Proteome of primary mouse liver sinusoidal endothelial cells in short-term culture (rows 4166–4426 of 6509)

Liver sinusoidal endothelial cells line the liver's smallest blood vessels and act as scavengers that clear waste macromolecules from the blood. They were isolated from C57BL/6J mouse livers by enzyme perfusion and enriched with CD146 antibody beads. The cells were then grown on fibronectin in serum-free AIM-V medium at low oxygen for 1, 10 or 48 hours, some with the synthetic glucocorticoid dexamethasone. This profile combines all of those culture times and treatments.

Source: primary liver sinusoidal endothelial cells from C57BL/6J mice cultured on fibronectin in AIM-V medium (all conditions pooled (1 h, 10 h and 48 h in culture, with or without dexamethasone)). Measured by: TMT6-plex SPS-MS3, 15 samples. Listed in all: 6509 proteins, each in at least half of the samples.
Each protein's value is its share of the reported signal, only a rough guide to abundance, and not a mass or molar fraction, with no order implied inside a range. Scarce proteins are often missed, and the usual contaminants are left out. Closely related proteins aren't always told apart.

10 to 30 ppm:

| gene | accession | protein |
| --- | --- | --- |
| Abca3 | Q8R420 | Phospholipid-transporting ATPase ABCA3 |
| Abcg1 | Q64343 | ATP-binding cassette sub-family G member 1 |
| Acbd6 | Q9D061 | Acyl-CoA-binding domain-containing protein 6 |
| Acot11 | Q8VHQ9 | Acyl-coenzyme A thioesterase 11 |
| Acox2 | Q9QXD1 | Peroxisomal acyl-coenzyme A oxidase 2 |
| Acsm5 | Q8BGA8 | Acyl-coenzyme A synthetase ACSM5, mitochondrial |
| Ago1 | Q8CJG1 | Protein argonaute-1 |
| Alg11 | Q3TZM9 | GDP-Man:Man(3)GlcNAc(2)-PP-Dol alpha-1,2-mannosyltransferase |
| Alg2 | Q9DBE8 | Alpha-1,3/1,6-mannosyltransferase ALG2 |
| Anapc5 | Q8BTZ4 | Anaphase-promoting complex subunit 5 |
| Ank3 | G5E8K5 | Ankyrin-3 |
| Ankrd54 | Q91WK7 | Ankyrin repeat domain-containing protein 54 |
| Ano6 | Q6P9J9 | Anoctamin-6 |
| Aox3 | G3X982 | Aldehyde oxidase 3 |
| Ap1s2 | Q9DB50 | AP-1 complex subunit sigma-2 |
| Aprt | P08030 | Adenine phosphoribosyltransferase |
| Arhgef11 | E9Q0A3 | Rho guanine nucleotide exchange factor 11 |
| Arid1b | E9Q4N7 | AT-rich interactive domain-containing protein 1B |
| Arid4b | A2CG63 | AT-rich interactive domain-containing protein 4B |
| Arih2 | Q9Z1K6 | E3 ubiquitin-protein ligase ARIH2 |
| Armcx3 | Q8BHS6 | Armadillo repeat-containing X-linked protein 3 |
| Armh3 | Q6PD19 | Armadillo-like helical domain-containing protein 3 |
| Atxn1l | P0C7T6 | Ataxin-1-like |
| Avl9 | Q80U56 | Late secretory pathway protein AVL9 homolog |
| Bcl10 | Q9Z0H7 | B-cell lymphoma/leukemia 10 |
| Bcl7b | Q921K9 | B-cell CLL/lymphoma 7 protein family member B |
| Bdh1 | Q80XN0 | D-beta-hydroxybutyrate dehydrogenase, mitochondrial |
| Bnip3 | O55003 | BCL2/adenovirus E1B 19 kDa protein-interacting protein 3 |
| Borcs6 | Q9D6W8 | BLOC-1-related complex subunit 6 |
| C1qbp | Q8R5L1 | Complement component 1 Q subcomponent-binding protein, mitochondrial |
| C4b | P01029 | Complement C4-B |
| Ca13 | Q9D6N1 | Carbonic anhydrase 13 |
| Ccm2 | Q8K2Y9 | Cerebral cavernous malformations protein 2 homolog |
| Ccnh | Q61458 | Cyclin-H |
| Cd40 | P27512 | Tumor necrosis factor receptor superfamily member 5 |
| Cdc42ep2 | Q8JZX9 | Cdc42 effector protein 2 |
| Cdh2 | P15116 | Cadherin-2 |
| Cdk2 | P97377 | Cyclin-dependent kinase 2 |
| Cdk9 | Q99J95 | Cyclin-dependent kinase 9 |
| Cdkn2aip | Q8BI72 | CDKN2A-interacting protein |
| Cdkn2c | Q60772 | Cyclin-dependent kinase 4 inhibitor C |
| Chil3/Chil4 | O35744 | Chitinase-like protein 3 |
| Chtop | Q9CY57 | Chromatin target of PRMT1 protein |
| Cldnd1 | Q9CQX5 | Claudin domain-containing protein 1 |
| Cnnm3 | Q32NY4 | Metal transporter CNNM3 |
| Cnot11 | Q9CWN7 | CCR4-NOT transcription complex subunit 11 |
| Coa3 | Q9D2R6 | Cytochrome c oxidase assembly factor 3 homolog, mitochondrial |
| Coa6 | Q8BGD8 | Cytochrome c oxidase assembly factor 6 homolog |
| Crtc2 | Q3U182 | CREB-regulated transcription coactivator 2 |
| Cryzl2 | Q3UNZ8 | Quinone oxidoreductase-like protein 2 |
| Ctc1 | Q5SUQ9 | CST complex subunit CTC1 |
| Ctdspl2 | Q8BG15 | CTD small phosphatase-like protein 2 |
| Ctif | Q6PEE2 | CBP80/20-dependent translation initiation factor |
| Cyp3a11/Cyp3a41a | Q64459 | Cytochrome P450 3A11 |
| Cyp4a12a | Q91WL5 | Cytochrome P450 4A12A |
| Dcn | P28654 | Decorin |
| Dda1 | Q9D9Z5 | DET1- and DDB1-associated protein 1 |
| Dennd4b | Q3U1Y4 | DENN domain-containing protein 4B |
| Derl1 | Q99J56 | Derlin-1 |
| Derpc | P0CG14 | Decreased expression in renal and prostate cancer protein |
| Dffa | O54786 | DNA fragmentation factor subunit alpha |
| Dmxl2 | Q8BPN8 | DmX-like protein 2 |
| Dnajc25 | A2ALW5 | DnaJ homolog subfamily C member 25 |
| Dnhd1 | D3Z2X2 | Dynein heavy chain domain-containing protein 1 |
| Dpp9 | Q8BVG4 | Dipeptidyl peptidase 9 |
| Dpy19l4 | A2AJQ3 | Probable C-mannosyltransferase DPY19L4 |
| Dpy30 | Q99LT0 | Protein dpy-30 homolog |
| Dst | Q91ZU6 | Dystonin |
| Dyrk1a | Q61214 | Dual specificity tyrosine-phosphorylation-regulated kinase 1A |
| Echdc2 | Q3TLP5 | Enoyl-CoA hydratase domain-containing protein 2, mitochondrial |
| Eeig2 | Q8BQS4 | EEIG family member 2 |
| Ehbp1l1 | Q99MS7 | EH domain-binding protein 1-like protein 1 |
| Elp2 | Q91WG4 | Elongator complex protein 2 |
| Elp3 | Q9CZX0 | Elongator complex protein 3 |
| Ergic3 | Q9CQE7 | Endoplasmic reticulum-Golgi intermediate compartment protein 3 |
| Ern1 | Q9EQY0 | Serine/threonine-protein kinase/endoribonuclease IRE1 |
| Esf1 | Q3V1V3 | ESF1 homolog |
| Evl | P70429 | Ena/VASP-like protein |
| F8a1 | Q00558 | 40-kDa huntingtin-associated protein |
| Far1 | Q922J9 | Fatty acyl-CoA reductase 1 |
| Fbxl20 | Q9CZV8 | F-box/LRR-repeat protein 20 |
| Ferry3 | Q91YN0 | FERRY endosomal RAB5 effector complex subunit 3 |
| Fmn1 | Q05860 | Formin-1 |
| Focad | A2AKG8 | Focadhesin |
| FRRS1 | Q8K385 | Ferric-chelate reductase 1 |
| Ftsj3 | Q9DBE9 | pre-rRNA 2'-O-ribose RNA methyltransferase FTSJ3 |
| Gab2 | Q9Z1S8 | GRB2-associated-binding protein 2 |
| Galnt7 | Q80VA0 | N-acetylgalactosaminyltransferase 7 |
| Gamt | O35969 | Guanidinoacetate N-methyltransferase |
| Gar1 | Q9CY66 | H/ACA ribonucleoprotein complex subunit 1 |
| Gata4 | Q08369 | Transcription factor GATA-4 |
| Ggct | Q9D7X8 | Gamma-glutamylcyclotransferase |
| Gm20503 | G3UZK1 | Guanine nucleotide-binding protein subunit gamma |
| Gne | Q91WG8 | Bifunctional UDP-N-acetylglucosamine 2-epimerase/N-acetylmannosamine kinase |
| Golga1 | Q9CW79 | Golgin subfamily A member 1 |
| Golph3l | Q8R088 | Golgi phosphoprotein 3-like |
| Gorasp1 | Q91X51 | Golgi reassembly-stacking protein 1 |
| Gpihbp1 | Q9D1N2 | Glycosylphosphatidylinositol-anchored high density lipoprotein-binding protein 1 |
| Gramd1a | Q8VEF1 | Protein Aster-A |
| Grk6 | O70293 | G protein-coupled receptor kinase 6 |
| Hlcs | Q920N2 | Biotin--protein ligase |
| Hmbox1 | Q8BJA3 | Homeobox-containing protein 1 |
| Ifnar2 | O35664 | Interferon alpha/beta receptor 2 |
| Igkv4-63 | A0A075B5M1 | Immunoglobulin kappa variable 4-63 |
| Il4i1 | O09046 | L-amino-acid oxidase |
| Ilvbl | Q8BU33 | 2-hydroxyacyl-CoA lyase 2 |
| Iqsec2 | Q5DU25 | IQ motif and SEC7 domain-containing protein 2 |
| Irf2bp1 | Q8R3Y8 | Interferon regulatory factor 2-binding protein 1 |
| Itm2c | Q91VK4 | Integral membrane protein 2C |
| Itpripl2 | Q3UV16 | Inositol 1,4,5-trisphosphate receptor-interacting protein-like 2 |
| Jak2 | Q62120 | Tyrosine-protein kinase JAK2 |
| Kat8 | Q9D1P2 | Histone acetyltransferase KAT8 |
| Kct2 | Q8K201 | Keratinocyte-associated transmembrane protein 2 |
| Kdm2a | P59997 | Lysine-specific demethylase 2A |
| Kiaa2013 | Q91X21 | Uncharacterized protein KIAA2013 |
| Kif1c | O35071 | Kinesin-like protein KIF1C |
| Krr1 | Q8BGA5 | KRR1 small subunit processome component homolog |
| Lcn2 | P11672 | Neutrophil gelatinase-associated lipocalin |
| Lhpp | Q9D7I5 | Phospholysine phosphohistidine inorganic pyrophosphate phosphatase |
| Lims2 | Q91XD2 | LIM and senescent cell antigen-like-containing domain protein 2 |
| Lpin3 | Q99PI4 | Phosphatidate phosphatase LPIN3 |
| Lrmda | Q9D9B4 | Leucine-rich melanocyte differentiation-associated protein |
| Lrrc58 | Q3UGP9 | Leucine-rich repeat-containing protein 58 |
| Lrrk2 | Q5S006 | Leucine-rich repeat serine/threonine-protein kinase 2 |
| Mafk | Q61827 | Transcription factor MafK |
| Maged2 | Q9ER67 | Melanoma-associated antigen D1 |
| Mcm3ap | Q9WUU9 | Germinal-center associated nuclear protein |
| Mcrip1 | Q3UGS4 | Mapk-regulated corepressor-interacting protein 1 |
| Mcts1/Mcts2 | Q9DB27 | Malignant T-cell-amplified sequence 1 |
| Mdn1 | J3QMC5 | Midasin |
| Meak7 | Q8K0P3 | MTOR-associated protein MEAK7 |
| Med1 | Q925J9 | Mediator of RNA polymerase II transcription subunit 1 |
| Mocs3 | A2BDX3 | Adenylyltransferase and sulfurtransferase MOCS3 |
| Mpdu1 | Q9R0Q9 | Mannose-P-dolichol utilization defect 1 protein |
| Mphosph6 | Q9D1Q1 | M-phase phosphoprotein 6 |
| Mphosph8 | Q3TYA6 | M-phase phosphoprotein 8 |
| Mrpl1 | Q99N96 | Large ribosomal subunit protein uL1m |
| Mrps31 | Q61733 | Small ribosomal subunit protein mS31 |
| Mrps5 | Q99N87 | Small ribosomal subunit protein uS5m |
| Mtpap | Q9D0D3 | Poly(A) RNA polymerase, mitochondrial |
| Mtr | A6H5Y3 | Methionine synthase |
| Mup3 | P04939 | Major urinary protein 3 |
| Mvb12a | Q78HU3 | Multivesicular body subunit 12A |
| Naa20 | P61600 | N-alpha-acetyltransferase 20 |
| Nat2 | P50295 | Arylamine N-acetyltransferase 2 |
| Nfu1 | Q9QZ23 | NFU1 iron-sulfur cluster scaffold homolog, mitochondrial |
| Nsdhl | Q9R1J0 | Sterol-4-alpha-carboxylate 3-dehydrogenase, decarboxylating |
| Ntan1 | Q64311 | Protein N-terminal asparagine amidohydrolase |
| Nubpl | Q9CWD8 | Iron-sulfur cluster transfer protein NUBPL |
| Nup35 | Q8R4R6 | Nucleoporin NUP35 |
| Parn | Q8VDG3 | Poly(A)-specific ribonuclease PARN |
| Pde4b | B1AWD0 | Phosphodiesterase |
| Pgs1 | Q8BHF7 | CDP-diacylglycerol--glycerol-3-phosphate 3-phosphatidyltransferase, mitochondrial |
| Plekhf1 | Q3TB82 | Pleckstrin homology domain-containing family F member 1 |
| Pnpla2 | Q8BJ56 | Patatin-like phospholipase domain-containing protein 2 |
| Poldip2 | Q91VA6 | Polymerase delta-interacting protein 2 |
| Polr2j | O08740 | DNA-directed RNA polymerase II subunit RPB11 |
| Pop1 | Q9D4G5 | Processing of precursor 1, ribonuclease P/MRP family, (S. cerevisiae) |
| Ppig | A2AR02 | Peptidyl-prolyl cis-trans isomerase G |
| Ppil3 | Q9D6L8 | Peptidyl-prolyl cis-trans isomerase-like 3 |
| Ppp2r2d | Q925E7 | Serine/threonine-protein phosphatase 2A 55 kDa regulatory subunit B delta isoform |
| Prpf40b | Q80W14 | Pre-mRNA-processing factor 40 homolog B |
| Prps2 | Q9CS42 | Ribose-phosphate pyrophosphokinase 2 |
| Psme3ip1 | Q91WE2 | PSME3-interacting protein |
| Psmg1 | Q9JK23 | Proteasome assembly chaperone 1 |
| Psph | Q99LS3 | Phosphoserine phosphatase |
| Ptpn2 | Q06180 | Tyrosine-protein phosphatase non-receptor type 2 |
| Ptrhd1 | D3Z4S3 | Putative peptidyl-tRNA hydrolase PTRHD1 |
| Pus10 | Q9D3U0 | tRNA pseudouridine synthase Pus10 |
| Qprt | Q91X91 | Nicotinate-nucleotide pyrophosphorylase [carboxylating] |
| Ralbp1 | Q62172 | RalA-binding protein 1 |
| Ralgps2 | Q9ERD6 | Ras-specific guanine nucleotide-releasing factor RalGPS2 |
| Ranbp9 | P69566 | Ran-binding protein 9 |
| Rap2c | Q8BU31 | Ras-related protein Rap-2c |
| Resf1 | Q5DTW7 | Retroelement silencing factor 1 |
| Rgs3 | Q9DC04 | Regulator of G-protein signaling 3 |
| Rmnd5a | Q80YQ8 | E3 ubiquitin-protein ligase RMND5A |
| Rnaseh2a | Q9CWY8 | Ribonuclease H2 subunit A |
| Rnf11 | Q9QYK7 | RING finger protein 11 |
| Robo4 | Q8C310 | Roundabout homolog 4 |
| Rpa2 | Q62193 | Replication protein A 32 kDa subunit |
| Rplp1 | P47955 | Large ribosomal subunit protein P1 |
| Rtn1 | Q8K0T0 | Reticulon-1 |
| Rtp4 | Q9ER80 | Receptor-transporting protein 4 |
| Samd4b | Q80XS6 | Protein Smaug homolog 2 |
| Sap30bp | Q02614 | SAP30-binding protein |
| Sdcbp | O08992 | Syntenin-1 |
| Serpinf2 | Q61247 | Alpha-2-antiplasmin |
| Sfr1 | Q8BP27 | Swi5-dependent recombination DNA repair protein 1 homolog |
| Sh3d19 | Q91X43 | SH3 domain-containing protein 19 |
| Sirt1 | Q923E4 | NAD-dependent protein deacetylase sirtuin-1 |
| Skt | A2AQ25 | Sickle tail protein |
| Slc25a35 | Q5SWT3 | Solute carrier family 25 member 35 |
| Slc25a51 | Q5HZI9 | Mitochondrial nicotinamide adenine dinucleotide transporter SLC25A51 |
| Slc30a7 | Q9JKN1 | Zinc transporter 7 |
| Slc38a3 | Q9DCP2 | Sodium-coupled neutral amino acid transporter 3 |
| Smap | Q9R0P4 | Small acidic protein |
| Smarcd1 | Q61466 | SWI/SNF-related matrix-associated actin-dependent regulator of chromatin subfamily D member 1 |
| Smc4 | Q8CG47 | Structural maintenance of chromosomes protein 4 |
| Smc5 | Q8CG46 | Structural maintenance of chromosomes protein 5 |
| Smpd4 | Q6ZPR5 | Sphingomyelin phosphodiesterase 4 |
| Sms | P97355 | Spermine synthase |
| Smyd5 | Q3TYX3 | Protein-lysine N-trimethyltransferase SMYD5 |
| Snx21 | Q3UR97 | Sorting nexin-21 |
| Spart | Q8R1X6 | Spartin |
| Spns1 | Q8R0G7 | Protein spinster homolog 1 |
| Spryd4 | Q91WK1 | SPRY domain-containing protein 4 |
| Srd5a3 | Q9WUP4 | Polyprenal reductase |
| St3gal4 | Q91Y74 | CMP-N-acetylneuraminate-beta-galactosamide-alpha-2,3-sialyltransferase 4 |
| Stard3nl | Q9DCI3 | STARD3 N-terminal-like protein |
| Sting1 | Q3TBT3 | Stimulator of interferon genes protein |
| Stk4 | Q9JI11 | Serine/threonine-protein kinase 4 |
| Sumf2 | Q8BPG6 | Inactive C-alpha-formylglycine-generating enzyme 2 |
| Syk | P48025 | Tyrosine-protein kinase SYK |
| Synpo | Q8CC35 | Synaptopodin |
| Tada3 | Q8R0L9 | Transcriptional adapter 3 |
| Taf1 | Q80UV9 | Transcription initiation factor TFIID subunit 1 |
| Taf4 | A0A2I3BPN6 | TATA-box binding protein associated factor 4 |
| Tapt1 | Q4VBD2 | Transmembrane anterior posterior transformation protein 1 |
| Tbc1d24 | Q3UUG6 | TBC1 domain family member 24 |
| Tbce | Q8CIV8 | Tubulin-specific chaperone E |
| Tbl3 | Q8C4J7 | Transducin beta-like protein 3 |
| Tdrp | Q8C5P7 | Testis development-related protein |
| Thoc7 | Q7TMY4 | THO complex subunit 7 homolog |
| Thumpd3 | P97770 | tRNA (guanine(6)-N(2))-methyltransferase THUMP3 |
| Timm8b | P62077 | Mitochondrial import inner membrane translocase subunit Tim8 B |
| Tm9sf1 | Q9DBU0 | Transmembrane 9 superfamily member 1 |
| Tma7 | Q8K003 | Translation machinery-associated protein 7 |
| Tmem106b | Q80X71 | Transmembrane protein 106B |
| Tmem208 | Q9CR96 | Transmembrane protein 208 |
| Tmem209 | Q8BRG8 | Transmembrane protein 209 |
| Tmem259 | Q8CIV2 | Membralin |
| Tmx4 | Q8C0L0 | Thioredoxin-related transmembrane protein 4 |
| Tnfrsf23 | Q9ER63 | Tumor necrosis factor receptor superfamily member 23 |
| Tnfrsf26 | P83626 | Tumor necrosis factor receptor superfamily member 26 |
| Toe1 | Q9D2E2 | Target of EGR1 protein 1 |
| Tor1a | Q9ER39 | Torsin-1A |
| Tp53rkb | Q99PW4 | EKC/KEOPS complex subunit Tp53rkb |
| Tpmt | O55060 | Thiopurine S-methyltransferase |
| Trip4 | Q9QXN3 | Activating signal cointegrator 1 |
| Tsr1 | Q5SWD9 | Pre-rRNA-processing protein TSR1 homolog |
| Ttc4 | Q8R3H9 | Tetratricopeptide repeat protein 4 |
| Tut4 | B2RX14 | Terminal uridylyltransferase 4 |
| Uba5 | Q8VE47 | Ubiquitin-like modifier-activating enzyme 5 |
| Ube2a | Q9Z255 | Ubiquitin-conjugating enzyme E2 A |
| Ube2g2 | P60605 | Ubiquitin-conjugating enzyme E2 G2 |
| Ube2h | P62257 | Ubiquitin-conjugating enzyme E2 H |
| Ube2j1 | Q9JJZ4 | Ubiquitin-conjugating enzyme E2 J1 |
| Ubl3 | Q9Z2M6 | Ubiquitin-like protein 3 |
| Ubr3 | Q5U430 | E3 ubiquitin-protein ligase UBR3 |
| Ubr7 | Q8BU04 | Putative E3 ubiquitin-protein ligase UBR7 |
| Uckl1 | Q91YL3 | Uridine-cytidine kinase-like 1 |
| Unc13d | B2RUP2 | Protein unc-13 homolog D |
| Upf3b | Q3ULL6 | UPF3 regulator of nonsense transcripts homolog B (yeast) |
| Usp18 | Q9WTV6 | Ubl carboxyl-terminal hydrolase 18 |
| Utp15 | Q8C7V3 | U3 small nucleolar RNA-associated protein 15 homolog |
| Vrk3 | Q8K3G5 | Serine/threonine-protein kinase VRK3 |
| Yipf1 | Q91VU1 | Protein YIPF1 |
| Yipf5 | Q9EQQ2 | Protein YIPF5 |
| Yju2 | Q9D6J3 | Splicing factor YJU2 |
| Znf281 | Q99LI5 | Zinc finger protein 281 |